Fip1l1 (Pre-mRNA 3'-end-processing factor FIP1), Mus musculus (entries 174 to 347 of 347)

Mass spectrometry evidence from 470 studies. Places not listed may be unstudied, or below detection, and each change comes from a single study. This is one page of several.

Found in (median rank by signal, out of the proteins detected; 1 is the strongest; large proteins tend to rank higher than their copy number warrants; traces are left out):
* peritoneal macrophages; no. 2800 of 6800 (1 study)
* podocytes; no. 3000 of 7400 (1 study)
* cultured microglia; no. 2900 of 7000 (1 study)
* brain endothelial cells; no. 2400 of 4900 (4 studies, 1500 to 2600)
* subcutaneous adipose tissue; no. 2700 of 6200 (2 studies, 2400 to 3100)
* back skin; no. 2100 of 3600 (1 study)
* pelvis; no. 2800 of 6100 (1 study)
* forearm bone; no. 2800 of 6400 (1 study)
* splenic red pulp macrophages; no. 2900 of 6400 (1 study)
* forebrain excitatory neurons; no. 2400 of 4700 (1 study)
* kidney glomerulus; no. 3300 of 8800 (1 study)
* lung neutrophils; no. 2200 of 3800 (1 study)
* gastric epithelial cells; no. 2400 of 4400 (1 study)
* peritoneal mast cells; no. 2500 of 4700 (1 study)
* 3T3-L1 adipocytes; no. 2000 of 3000 (1 study)
* bone marrow-derived macrophages; no. 3000 of 6300 (6 studies, 1800 to 3200)
* liver; no. 2900 of 5900 (40 studies, middle half 2500 to 3300)
* cerebellum; no. 2900 of 5700 (6 studies, 1900 to 3300)
* calvarial osteoblasts; no. 2600 of 4800 (1 study)
* sciatic nerve; no. 3200 of 7000 (3 studies, 2800 to 3500)
* lung; no. 3000 of 6300 (15 studies, middle half 2700 to 3700)
* bone marrow-derived dendritic cells; no. 2200 of 3200 (1 study)
* lens; no. 2200 of 3200 (1 study)
* skeletal muscle; no. 3400 of 7500 (2 studies, 2400 to 4400)
* stomach; no. 3400 of 7700 (3 studies, 3400 to 3700)
* pancreatic cancer organoids; no. 2800 of 5100 (1 study)
* midbrain; no. 2900 of 5100 (1 study)
* cecum; no. 2600 of 4200 (1 study)
* spinal cord macrophages; no. 3700 of 8400 (1 study)
* heart; no. 3200 of 6000 (3 studies, 1800 to 3800)
* Th2 cells; no. 3500 of 7200 (2 studies, 3100 to 4000)
* morula; no. 2800 of 4300 (2 studies, 2000 to 3500)
* thoracic aorta; no. 3700 of 7900 (1 study)
* kidney; no. 3400 of 6300 (12 studies, middle half 2700 to 3900)
* spinal cord neural stem cells; no. 3100 of 5400 (1 study)
* glomeruli; no. 4200 of 9700 (1 study)
* hippocampus; no. 3500 of 6600 (7 studies, 3200 to 4300)
* glomerular endothelial cells; no. 2700 of 4000 (1 study)
* frontal cortex; no. 2800 of 4200 (1 study)
* hippocampal neurons; no. 3700 of 7300 (2 studies)
* small intestine; no. 3700 of 6900 (1 study)
* gonadal white adipocytes; no. 3900 of 7600 (1 study)
* prefrontal cortex; no. 3400 of 5700 (2 studies, 2600 to 4100)
* colon; no. 4200 of 8800 (3 studies, 2300 to 5300)
* subcutaneous white adipose tissue; no. 3800 of 7100 (2 studies, 3600 to 3900)
* gonadal adipose tissue; no. 3600 of 6400 (1 study)
* blood myeloid cells; no. 3500 of 6000 (1 study)
* MH22a cells; no. 3600 of 6300 (1 study)
* hematopoietic progenitor cells; no. 3800 of 6600 (1 study)
* primary neurons; no. 4500 of 9200 (1 study)
* brain; no. 4100 of 7400 (13 studies, middle half 3800 to 4500)
* soleus muscle; no. 3300 of 4800 (1 study)
* heart left ventricle; no. 3400 of 5100 (1 study)
* cerebral cortex; no. 4000 of 6800 (7 studies, 790 to 6000)
* pericytes; no. 3500 of 5000 (1 study)
* adipose tissue; no. 4000 of 6500 (1 study)
* striatum; no. 4200 of 7000 (2 studies, 2800 to 5500)
* dorsal root ganglion; no. 4800 of 8800 (2 studies, 4500 to 5100)
* epididymal white adipose tissue; no. 4100 of 6100 (2 studies, 3200 to 5000)
* thalamus; no. 5200 of 8800 (1 study)
* spinal cord; no. 4700 of 6900 (1 study)

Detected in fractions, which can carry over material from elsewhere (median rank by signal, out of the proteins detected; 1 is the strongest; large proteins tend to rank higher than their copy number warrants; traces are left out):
* C2C12 cells, nucleus; no. 320 of 5800 (1 study)
* pluripotent stem cells, chromatin; no. 320 of 5600 (1 study)
* embryonic fibroblasts, chromatin gradient fraction 2; no. 200 of 1900 (1 study)
* pachytene/diplotene/diakinesis spermatocytes, chromatin; no. 210 of 2000 (1 study)
* liver, pericentric heterochromatin; no. 340 of 2100 (1 study)
* liver, nucleus; no. 400 of 2800 (1 study)
* embryonic fibroblasts, chromatin gradient fraction 3; no. 260 of 990 (1 study)
* brain, pericentric heterochromatin; no. 450 of 2800 (1 study)
* leptotene/zygotene spermatocytes, chromatin; no. 360 of 1700 (1 study)
* embryonic stem cells, nuclear extract; no. 520 of 3200 (2 studies, 500 to 540)
* embryonic stem cells, nucleus; no. 630 of 4200 (3 studies, 500 to 1100)
* brain, nucleus; no. 580 of 3100 (1 study)
* Engelbreth-Holm-Swarm sarcoma, extracellular matrix; no. 430 of 1600 (1 study)
* iKras PDAC cells, RNA-bound proteins (OOPS interface); no. 510 of 2200 (1 study)
* embryonic stem cells, chromatin; no. 660 of 3500 (5 studies, 110 to 1200)
* early differentiated embryonic stem cells, chromatin; no. 770 of 4200 (1 study)
* embryonic fibroblasts, chromatin gradient fraction 4; no. 560 of 1900 (1 study)
* epiblast stem cells, chromatin; no. 860 of 4000 (1 study)
* embryonic stem cells, mitotic chromosomes; no. 860 of 3100 (1 study)
* bone marrow, cytoplasm; no. 1300 of 7300 (1 study)
* hepatic stellate cells, membranes; no. 1100 of 3900 (1 study)
* bone marrow, membranes; no. 2000 of 8500 (1 study)
* small intestinal epithelial cells, membranes; no. 1800 of 6400 (1 study)
* mesothelial cells, membranes; no. 1800 of 6000 (1 study)

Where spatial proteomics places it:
* nucleus, non-chromatin; E14TG2a cells

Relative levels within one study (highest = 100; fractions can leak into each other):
* MII oocytes 100, late 1-cell embryo 92, late 2-cell embryo 39, blastocyst 33, down to morula 17
* microglia 100, BV-2 cells 53, cultured microglia 29
* liver 100, kidney 78, large intestine 73, spleen 49, down to bone marrow 26
* paw skin 100, sciatic nerve 72, dorsal spinal cord 48, dorsal root ganglion 32
* fractions of neural stem cells: nucleus 100, whole 32, cytosol 17

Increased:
* neonatal vs normal-hearing adult, in cochleae of male BALB/c mice vs cochleae of adult male BALB/c mice: quantified only in Neonate (n=3)
* wild-type C. rodentium-attached cells (6 dpi) vs uninfected, in EpCAM+ colonic epithelial cells sorted from distal colon of C57BL/6 mice: 1.4× (n=3)
* epiblast-like stem cells (72 h) vs 2iL ground state, in mouse E14Tg2a embryonic stem cells: 1.5× (n=3)
* 2i + LIF medium vs serum + LIF medium, in chromatin purified by SPACE from 46C mouse embryonic stem cells: 1.8× (n=2)
* 72 h vs 0 h, in mouse embryonic stem cell-derived gastruloids: 1.7× (n=3)
* 96 h vs 0 h, in mouse embryonic stem cell-derived gastruloids: 1.6× (n=3)
* 120 h vs 0 h, in mouse embryonic stem cell-derived gastruloids: 1.7× (n=3)
* type 2 diabetes (DMSO vehicle) vs healthy control, in hippocampus of adult mice: 1.7× (n=4)
* Pam3CSK4 priming then transfected Kdo2-lipid A vs untreated, in immortalized bone-marrow-derived macrophages from mice: 1.7× (n=3)
* wild-type Citrobacter rodentium infection vs uninfected, in intestinal epithelial cells isolated from the colon of mice: 1.5× (n=2)
* hepatocyte-specific Atg7 knockout vs control, in cytoplasmic fraction of livers from 3-month-old C57BL/6 mice: 5×
* hepatocyte Atg7 knockout with p62 S351A vs control, in cytoplasmic fraction of livers from 3-month-old C57BL/6 mice: 4.5×
* IgE and IL-4 vs untreated, in cultured primary mouse mast cells: 2.3× (n=4)
* IL-4 and IL-33 vs untreated, in cultured primary mouse mast cells: 1.6× (n=4)
* postnatal day 5 vs day 2, in oocytes isolated from mouse ovaries: 1.8× (n=6)
* Ube2h conditional knockout (Vav1-Cre) vs wild type, in sorted blood reticulocytes of mice: 2× (n=3)
* Maea conditional knockout (Vav1-Cre) vs wild type, in sorted blood reticulocytes of mice: 2× (n=2)

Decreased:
* 8-cell embryo vs 4-cell embryo, in mouse oocytes and preimplantation embryos: 1.8× (n=3)
* blastocyst vs full-grown oocyte, in blastocysts from C57BL/6J female x PWK/PhJ male mice, cultured in vitro from 8-cell embryos vs full-grown oocytes of C57BL/6J female mice: 2× (n=2)
* Compound 27 Elovl1 inhibitor (5 days) vs vehicle, in cytoplasmic fraction of bone marrow cells from INR leukemic mice co-cultured with bone marrow endothelial cells: 1.5× (n=3)
* Compound 27 Elovl1 inhibitor (7 days) vs vehicle, in membrane fraction of bone marrow cells from INR leukemic mice co-cultured with bone marrow endothelial cells: 1.7× (n=3)
* 4 weeks vs 1 week of age, in brain of C57BL/6J mice: 1.6× (n=9)
* NMDA-induced chemical LTD vs untreated, in primary cortical neurons cultured from E16.5 C57BL/6 mouse embryos: 1.5× (n=4)
* day 3 vs day 0 of reprogramming, wild-type, in mouse embryonic fibroblasts and early iPSC colonies during reprogramming with Yamanaka factors: 1.9× (n=3)
* day 3 vs day 0 of reprogramming, CYLD-deficient, in mouse embryonic fibroblasts and early iPSC colonies during reprogramming with Yamanaka factors: 1.8× (n=3)
* day 4 neutrophils vs day 0 progenitors, control cells, in neutrophils differentiated from mouse Hoxb8 cells for 4 days vs mouse Hoxb8 cell-derived progenitors, before differentiation: 1.9× (n=3)
* LPS (6 h) vs untreated, in immortalized mouse macrophages (wild type): 1.7× (n=3)
* LPS (24 h) vs untreated, in immortalized mouse macrophages (wild type): 2.1× (n=3)
* LPS (6 h) vs untreated, in MARCKS knockout cells, in immortalized mouse macrophages with CRISPR MARCKS knockout: 2.4× (n=3)
* LPS (24 h) vs untreated, in MARCKS knockout cells, in immortalized mouse macrophages with CRISPR MARCKS knockout: 2.3× (n=3)
* differentiated enterocyte-like state (Wnt inhibition with IWP-2) vs crypt-like state (Wnt stimulation with CHIR99021), in mini-gut organoids grown from mouse Lgr5+ intestinal stem cells in Matrigel: 1.6× (n=3)
* differentiated (Wnt inhibition, IWP-2) vs crypt-like (Wnt stimulation, CHIR99021), in mini-gut organoids grown in Matrigel from mouse Lgr5+ intestinal stem cells: 1.6× (n=3)
* 4 weeks vs 1 week of age, in kidney of C57BL/6J mice: 2.1× (n=10)
* late 2-cell embryo vs late 1-cell embryo, in mouse oocytes and preimplantation embryos: 2.3× (n=3)
* 8F mini-oocytes (day 21) vs in vivo fully grown oocytes, in oocyte-like cells (mini-oocytes) induced in culture from mouse embryonic stem cells vs fully grown oocytes collected from ovaries of mice: 2.1× (n=3)
* valinomycin vs vehicle, in mouse NIH-3T3 fibroblasts: 1.7× (n=3)
* cycloheximide vs control, in mouse NIH/3T3 fibroblasts: 1.9× (n=4)
* beta-cell Vps41 knockout vs floxed control, in pancreatic islets of female mice: 1.5× (n=3)
* human aromatase overexpression (AROM+) vs wild type, in testis of 11-month-old male mice: 1.9× (n=3)

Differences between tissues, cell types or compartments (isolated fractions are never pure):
* isolated brain endothelial cells vs full brain tissue, in Mus musculus: 3× higher (n=4)
* dentate gyrus granule cells vs CA pyramidal cells, in Mus musculus: 2.1× higher (n=2)
* dorsal spinal cord vs dorsal root ganglia, in Mus musculus: 1.5× higher (n=6)
* nuclear extract vs cytosolic fraction, in fractions of E14 mouse embryonic stem cells: 4.2× higher (n=2)
* lung vs liver, ZT7, in Mus musculus nuclear extract: 3.2× lower (n=3)
* nucleus vs whole cell input, in mouse neural stem cells: 3.2× higher (n=4)
* nucleus vs cytosol, in mouse neural stem cells: 5.8× higher (n=4)
* TIS vs parental cell lysate, in Mus musculus T-cell blasts: quantified only in CD4 T cells (n=3)
* exosomes vs parental cell lysate, in Mus musculus T-cell blasts: 8.8× lower (n=3)
* TIS vs parental cell lysate, in Mus musculus T-cell blasts: quantified only in CD8 T cells (n=3)

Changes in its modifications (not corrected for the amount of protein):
* S235 phosphorylation (Q9D824): etoposide (0.5 µM, 4 h) vs untreated, in mouse embryonic stem cells grown in SILAC medium: 2.4× lower (n=2)
* S235 phosphorylation (Q9D824): day 3 vs day 1 after plating, wild-type Erk1, in mouse NIH3T3 cell clones stably expressing human Erk1: 4.6× lower (n=3)
* S235 phosphorylation (Q9D824): day 3 vs day 1 after plating, Erk1 R84H, in mouse NIH3T3 cell clones stably expressing human Erk1: 2.1× lower (n=3)
* S265 phosphorylation (Q9D824): norepinephrine (30 min) vs untreated, in isolated pancreatic islets of mice: 1.5× lower (n=3)
* S280 phosphorylation (Q9D824): chronic insulin vs untreated, both insulin-stimulated, in mouse 3T3-L1 adipocytes differentiated in culture: 1.7× higher (n=4)
* S280 phosphorylation (Q9D824): TNF vs untreated, both insulin-stimulated, in mouse 3T3-L1 adipocytes differentiated in culture: 1.5× higher (n=4)
* S280 phosphorylation (Q9D824): JAK2 V617F vs wild-type JAK2, both untreated, in mouse Ba/F3 pro-B cells expressing JAK2: 2.3× lower (n=4)
* S280 phosphorylation (Q9D824): day 3 vs day 1 after plating, Erk1 R84H, in mouse NIH3T3 cell clones stably expressing human Erk1: 2.5× lower (n=3)
* S479 phosphorylation (Q9D824): chronic insulin vs untreated, both insulin-stimulated, in mouse 3T3-L1 adipocytes differentiated in culture: 1.6× higher (n=4)
* S479+S487 phosphorylation (Q9D824): TrkC D240A;D242A knock-in vs wild type, in cortex of 4-6 week-old mice: 2.1× lower (n=4)
* S479+S487 phosphorylation (Q9D824): TrkC D240A;D242A knock-in vs wild type, in hippocampus of 4-week-old mice: 1.4× lower (n=4)
* S483 phosphorylation (Q9D824): insulin (100 nM, 10 min) vs no insulin, in control cells, in mouse 3T3-L1 adipocytes differentiated in culture: 1.6× lower (n=6)
* S483 phosphorylation (Q9D824): insulin (100 nM, 10 min) vs no insulin, in dexamethasone-treated cells, in mouse 3T3-L1 adipocytes differentiated in culture: 2.3× lower (n=4)
* S483 phosphorylation (Q9D824): chronic insulin vs untreated, both insulin-stimulated, in mouse 3T3-L1 adipocytes differentiated in culture: 2.3× higher (n=4)
* S483 phosphorylation (Q9D824): dexamethasone vs untreated, both insulin-stimulated, in mouse 3T3-L1 adipocytes differentiated in culture: 2.3× higher (n=4); this study has 3 more such comparisons
* S483 phosphorylation (Q9D824): quizartinib (24 h) vs untreated, in mouse Ba/F3 cells expressing FLT3-ITD with the insertion in the juxtamembrane domain: 2.4× higher (n=4)
* S483 phosphorylation (Q9D824): hepatocyte Lkb1 knockout vs wild type, fasted, in liver of adult male fasted mice with inducible hepatocyte-specific Lkb1 deletion or Cre-negative Lkb1 flox littermate controls: quantified only in WT fasted (n=4)
* S483 phosphorylation (Q9D824): day 3 vs day 1 after plating, Erk1 R84S, in mouse NIH3T3 cell clones stably expressing human Erk1: 2.6× higher (n=3)
* S487 phosphorylation (Q9D824): chronic insulin vs untreated, both insulin-stimulated, in mouse 3T3-L1 adipocytes differentiated in culture: 1.6× higher (n=4)
* S487 phosphorylation (Q9D824): hepatocyte Lkb1 knockout vs wild type, fasted, in liver of adult male fasted mice with inducible hepatocyte-specific Lkb1 deletion or Cre-negative Lkb1 flox littermate controls: 3.1× lower (n=4)
* S508 phosphorylation (Q9D824): pilocarpine-induced status epilepticus vs mock treatment, both 4 h after, diazepam given to both, in hippocampus of adult male C57BL/6N mice: 1.4× lower (n=4)
* S541 phosphorylation (Q9D824): JAK2 V617F vs wild-type JAK2, both untreated, in mouse Ba/F3 pro-B cells expressing JAK2: 1.7× lower (n=4)
* S541 phosphorylation (Q9D824): Ybx1 shRNA knockdown vs non-targeting shRNA, in mouse Ba/F3 pro-B cells expressing JAK2 V617F: quantified only in Ybx1 knockdown (n=4)
* S541 phosphorylation (Q9D824): 9 µM SP600125 (24 h) vs vehicle, in immortalised PER2::LUC mouse embryonic fibroblasts: quantified only in SP600125 (n=4)
* S566 phosphorylation (Q9D824): TNF vs untreated, both insulin-stimulated, in mouse 3T3-L1 adipocytes differentiated in culture: 1.7× higher (n=4)
* T481 phosphorylation (Q9D824): dexamethasone vs untreated, both unstimulated, in mouse 3T3-L1 adipocytes differentiated in culture: 2.2× higher (n=4)
* T481 phosphorylation (Q9D824): EPO vs untreated, wild-type JAK2, in mouse Ba/F3 pro-B cells expressing JAK2: 3.6× higher (n=4)
* T481 phosphorylation (UID134434): 0.1 Gy X-rays vs unirradiated, 0.5 h after irradiation, in mouse IB10 embryonic stem cells: 2× lower (n=6)
* T481 phosphorylation (UID134434): 1 Gy X-rays vs unirradiated, 4 h after irradiation, in mouse IB10 embryonic stem cells: 2.7× lower (n=6)
* T481 phosphorylation (UID134434): 0.1 Gy X-rays vs unirradiated, 24 h after irradiation, in mouse IB10 embryonic stem cells: 2.8× lower (n=6)
* T481 phosphorylation (Q9D824): day 3 vs day 1 after plating, Erk1 R84H, in mouse NIH3T3 cell clones stably expressing human Erk1: 4.9× lower (n=3)
* T495 phosphorylation (D3Z4V2): 30 min of epiblast-like cell induction vs untreated, in mouse embryonic stem cells (E14TG2a) differentiated towards epiblast-like cells: 9× lower (n=4)
* T495 phosphorylation (D3Z4V2): 1 h of epiblast-like cell induction vs untreated, in mouse embryonic stem cells (E14TG2a) differentiated towards epiblast-like cells: 7.2× lower (n=4)
* T495 phosphorylation (D3Z4V2): 72 h of epiblast-like cell induction vs untreated, in mouse embryonic stem cells (E14TG2a) differentiated towards epiblast-like cells: 5.5× lower (n=4)